**Human U251 glioblastoma cells after 13 days of continuous temozolomide versus untreated cells**

U251 glioblastoma cells were exposed to temozolomide continuously for thirteen days and compared with untreated cells from the same starting culture. In this model the drug-tolerant population gives way to resistant, proliferating cells over about three weeks. Temozolomide kills by methylating DNA.

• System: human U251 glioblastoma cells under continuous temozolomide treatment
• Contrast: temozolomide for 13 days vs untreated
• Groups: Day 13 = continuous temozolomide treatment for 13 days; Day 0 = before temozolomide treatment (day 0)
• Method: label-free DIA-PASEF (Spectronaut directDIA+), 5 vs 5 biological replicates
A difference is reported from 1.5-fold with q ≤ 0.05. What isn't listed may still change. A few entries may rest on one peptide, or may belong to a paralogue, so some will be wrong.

Of 7892 proteins compared, 205 were higher and 115 lower in “Day 13” than in “Day 0”.

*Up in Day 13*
Symbol,Factor,Replicates agreeing
BASP1,6.2×,5/5
HGF,5.9×,5/5
UBE2W,4.9×,2/2
PHLDA2,4.6×,5/5
Q8N814,4.1×,3/3
CDKN1A,3.5×,5/5
CD274,3.4×,5/5
CPE,3.3×,5/5
NGFR,3.2×,5/5
CRY1/CRY2,3.2×,4/4
PHLDB2,3.1×,5/5
HLA-B,3.1×,5/5
CALB2,3×,5/5
IDUA,2.9×,5/5
MVP,2.8×,5/5
IRF9,2.7×,5/5
IFI30,2.6×,5/5
EDIL3,2.5×,5/5
BCL2L11,2.5×,5/5
SLFN5,2.4×,5/5
PGPEP1,2.4×,5/5
CD82,2.4×,5/5
PLAU,2.3×,5/5
SELENBP1,2.3×,5/5
HLA-H,2.3×,5/5
SH3PXD2A,2.3×,5/5
DNAJC30,2.2×,4/4
ITGB3,2.2×,5/5
IFIT3,2.2×,5/5
TROAP,2.2×,5/5
TMOD1,2.2×,5/5
LGALS3,2.2×,5/5
AGR2,2.2×,5/5
GSN,2.1×,5/5
KDM6B,2.1×,5/5
NT5E,2.1×,5/5
SFN,2.1×,5/5
RABGAP1L,2.1×,5/5
DCLK1,2.1×,5/5
ZCCHC4,2.1×,2/2
ARSA,2.1×,5/5
NNMT,2.1×,5/5
HLA-C,2×,5/5
IFIT1,2×,5/5
JUN,2×,5/5
GSTT2/GSTT2B,2×,5/5
GAA,2×,5/5
GLYATL2,2×,5/5
SIAE,2×,5/5
CARMIL2,2×,5/5
ABHD5,2×,5/5
RAB6B,2×,5/5
RNF11,2×,5/5
TRIM41,1.9×,5/5
LRP1,1.9×,5/5
SPRY4,1.9×,5/5
MANBA,1.9×,5/5
PPM1H,1.9×,5/5
C4A/C4B,1.9×,5/5
HMGA2,1.9×,5/5
RAB3B,1.9×,5/5
TAPBPL,1.9×,5/5
OCLN,1.9×,5/5
NOVA2,1.9×,5/5
SLC67A1,1.9×,5/5
MSANTD7,1.9×,5/5
FUNDC1,1.8×,5/5
GSTM2,1.8×,5/5
ASIC1,1.8×,5/5
ACSF2,1.8×,5/5
CMTM6,1.8×,5/5
HMGN5,1.8×,5/5
SDSL,1.8×,5/5
CTSH,1.8×,5/5
NHLRC3,1.8×,5/5
SLC2A4RG,1.8×,5/5
STX3,1.8×,5/5
DKK1,1.8×,5/5
DGLUCY,1.8×,5/5
MFGE8,1.8×,5/5
CTSB,1.8×,5/5
PALM,1.8×,5/5
ISG15,1.8×,5/5
TMEM202,1.8×,4/4
TMEM132A,1.8×,5/5
HEXA,1.8×,5/5
SMTN,1.8×,5/5
GBP1,1.7×,5/5
NAB2,1.7×,5/5
CA13,1.7×,5/5
HMGN3,1.7×,5/5
BTD,1.7×,5/5
CAPN6,1.7×,5/5
GAP43,1.7×,5/5
IFITM3,1.7×,5/5
FCHSD1,1.7×,5/5
TXN2,1.7×,5/5
L1CAM,1.7×,5/5
DMD,1.7×,5/5
PRKAG2,1.7×,5/5
CCDC90B,1.7×,5/5
ECH1,1.7×,5/5
NMNAT3,1.7×,4/4
TNFRSF12A,1.7×,5/5
LCP1,1.7×,5/5
ACTA1,1.7×,5/5
UBA7,1.7×,5/5
GBP2,1.7×,5/5
PML,1.7×,5/5
ASAH1,1.7×,5/5
TRAF1,1.7×,5/5
VTI1A,1.7×,5/5
SORL1,1.7×,5/5
FCGRT,1.7×,5/5
CISD1,1.7×,5/5
SEPTIN3,1.7×,5/5
CCDC9B,1.7×,5/5
SYNJ2,1.7×,5/5
NPC2,1.7×,5/5
PDLIM4,1.7×,5/5
RP9,1.7×,5/5
SLC44A2,1.7×,5/5
ABHD6,1.7×,5/5
TRIM22,1.7×,5/5
NOVA1,1.7×,5/5
TPPP,1.7×,4/4
MYLK,1.7×,5/5
GDAP1,1.6×,5/5
OSMR,1.6×,5/5
HYAL2,1.6×,5/5
CHRM3,1.6×,4/4
FN1,1.6×,5/5
SGSH,1.6×,5/5
SH3BGRL3,1.6×,5/5
CCDC83,1.6×,5/5
TP53,1.6×,5/5
AK3,1.6×,5/5
C1QTNF1,1.6×,5/5
SLC12A9,1.6×,5/5
MAN2B1,1.6×,5/5
PEA15,1.6×,5/5
MAN2B2,1.6×,5/5
GSTM3,1.6×,5/5
CYB561D2,1.6×,5/5
JUNB,1.6×,5/5
CMC4,1.6×,5/5
LGALS3BP,1.6×,5/5
ACYP2,1.6×,4/5
SLC25A18,1.6×,5/5
ACAD8,1.6×,5/5
LETMD1,1.6×,5/5
AK4,1.6×,5/5
PPCS,1.6×,5/5
SCARB2,1.6×,5/5
HLA-F,1.6×,5/5
TRAK1,1.6×,5/5
PHPT1,1.6×,5/5
PSAP,1.6×,5/5
GGH,1.6×,5/5
PALM2AKAP2,1.6×,5/5
MICAL2,1.6×,5/5
SAMHD1,1.6×,5/5
RBFA,1.6×,5/5
FTL,1.6×,5/5
LAMTOR3,1.6×,5/5
GRN,1.6×,5/5
GNPDA2,1.6×,5/5
ALDH5A1,1.6×,5/5
ERAP2,1.6×,5/5
MECP2,1.6×,5/5
ADA,1.6×,5/5
SIK2,1.5×,5/5
DBT,1.5×,5/5
GDPGP1,1.5×,5/5
CALCOCO2,1.5×,5/5
NANS,1.5×,5/5
TNC,1.5×,5/5
CHCHD2P9/CHCHD2,1.5×,5/5
UBE2L6,1.5×,5/5
PEDS1,1.5×,5/5
ACP2,1.5×,5/5
PTPRZ1,1.5×,5/5
THTPA,1.5×,5/5
PNPO,1.5×,5/5
SLC25A29,1.5×,5/5
PPP2R3C,1.5×,4/4
SLC12A7,1.5×,5/5
CTNNBIP1,1.5×,5/5
ENO2,1.5×,5/5
DGKA,1.5×,5/5
PVR,1.5×,5/5
DPP7,1.5×,5/5
ACAD10,1.5×,5/5
BRAF,1.5×,5/5
RNASET2,1.5×,5/5
SOD2,1.5×,5/5
FAM83G,1.5×,5/5
FLOT1,1.5×,5/5
CHCHD6,1.5×,5/5
GNG7,1.5×,5/5
PSMB8,1.5×,5/5
ACADVL,1.5×,5/5
MYO1D,1.5×,5/5
GLB1,1.5×,5/5
TAPBP,1.5×,5/5

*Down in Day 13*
Gene,Factor,Replicates agreeing
TMEM100,15×,4/4
FADS2,5.1×,5/5
SCD,4.1×,5/5
SLC47A1,3.7×,3/3
EVA1A,3.2×,4/4
CAPS,3×,5/5
DOCK10,2.8×,5/5
FAR1,2.5×,5/5
FDFT1,2.5×,5/5
TRAM2,2.4×,5/5
MKNK2,2.3×,4/4
ZDHHC18,2.3×,4/4
F2R,2.3×,5/5
EFHD1,2.2×,5/5
MT-CYB,2.2×,4/4
SNRPE,2.2×,5/5
RUNX2,2.1×,5/5
PCTP,2.1×,5/5
HERPUD2,2.1×,5/5
SLC11A2,2.1×,5/5
RBMS3,2.1×,5/5
PIGN,2×,5/5
HMGCS1,2×,5/5
EPHB3,2×,5/5
ATP5MF,1.9×,5/5
PCSK5,1.9×,5/5
PTN,1.9×,5/5
SUSD2,1.8×,5/5
SCN4B,1.8×,5/5
ALX4,1.8×,5/5
RCAN3,1.8×,3/3
MFSD2A,1.8×,4/4
TINAGL1,1.8×,5/5
SOX13,1.8×,5/5
SPP1,1.8×,5/5
NID1,1.8×,5/5
RGS20,1.8×,5/5
ZCCHC3,1.8×,5/5
DIMT1,1.7×,5/5
KCTD12,1.7×,5/5
ITGB4,1.7×,5/5
SLC31A1,1.7×,5/5
CBS,1.7×,5/5
KLHL13,1.7×,5/5
SSNA1,1.7×,5/5
SREBF1,1.7×,5/5
H1-2,1.7×,5/5
BACE2,1.7×,5/5
SALL1,1.7×,5/5
THAP11,1.7×,5/5
UNC5C,1.7×,5/5
TNS2,1.7×,5/5
ZFP36L1,1.7×,5/5
FANCD2,1.7×,5/5
GLI3,1.7×,5/5
ZFAND5,1.7×,5/5
RMI1,1.7×,5/5
ATAD2,1.7×,5/5
SKP2,1.7×,5/5
RNF145,1.7×,5/5
ITPK1,1.7×,5/5
GFRA1,1.7×,5/5
PGM5,1.6×,5/5
MID1IP1,1.6×,5/5
AMFR,1.6×,5/5
SEMA4D,1.6×,5/5
SCARB1,1.6×,5/5
PLXNA2,1.6×,5/5
FGF2,1.6×,5/5
REST,1.6×,5/5
H1-3,1.6×,5/5
H1-10,1.6×,5/5
EEF2K,1.6×,5/5
CDCA7L,1.6×,5/5
RPL22L1,1.6×,5/5
SERINC5,1.6×,5/5
RPL38,1.6×,5/5
SIX5,1.6×,4/5
MYORG,1.6×,5/5
ABLIM1,1.6×,5/5
UPRT,1.6×,5/5
IGFBP2,1.6×,5/5
SEC61A2,1.6×,5/5
ID1,1.6×,5/5
FASN,1.6×,5/5
HSPG2,1.6×,5/5
OBSL1,1.6×,5/5
MAZ,1.6×,5/5
SATB1,1.6×,5/5
SH3KBP1,1.6×,5/5
KLHL9,1.6×,5/5
SP3,1.5×,5/5
GNG10,1.5×,5/5
CENPM,1.5×,5/5
TNS3,1.5×,5/5
NSD2,1.5×,5/5
SEPTIN10,1.5×,5/5
LDLR,1.5×,5/5
KANK1,1.5×,5/5
SNTB1,1.5×,5/5
SLC49A4,1.5×,5/5
SOX5,1.5×,5/5
DNA2,1.5×,5/5
AJUBA,1.5×,5/5
CRYBG1,1.5×,5/5
TGFB2,1.5×,5/5
MMTAG2,1.5×,5/5
ENC1,1.5×,5/5
PKP2,1.5×,5/5
NSMCE2,1.5×,5/5
LRRC8D,1.5×,5/5
DTX2,1.5×,5/5
MED26,1.5×,5/5
LMO4,1.5×,5/5
NOB1,1.5×,5/5

Several interferon-stimulated and antigen-presentation proteins are higher, including IRF9, IFIT3, IFITM3, IFI30, HLA-B and tapasin. This points to an innate immune-like response to sustained DNA damage. Transmembrane protein 100 is strongly reduced, and desaturases and sterol-synthesis enzymes are lower.